## Uncharacterized protein (TRIP6), Sus scrofa

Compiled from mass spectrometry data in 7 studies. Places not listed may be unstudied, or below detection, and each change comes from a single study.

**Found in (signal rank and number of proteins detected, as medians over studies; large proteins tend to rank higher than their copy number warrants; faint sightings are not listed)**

  artery | no. 1100 of 2100 (1 study)
  kidney | no. 1700 of 3300 (1 study)
  granulosa cells | no. 2300 of 4300 (1 study)
  right ventricle | no. 2600 of 5000 (1 study)
  right atrium | no. 2700 of 5200 (1 study)
  left ventricle | no. 2700 of 5000 (1 study)
  left atrium | no. 2800 of 5200 (1 study)
  lung | no. 2800 of 4600 (1 study)
  lung | no. 3800 of 6100 (1 study)
  anterior pituitary cells | no. 4000 of 6400 (1 study)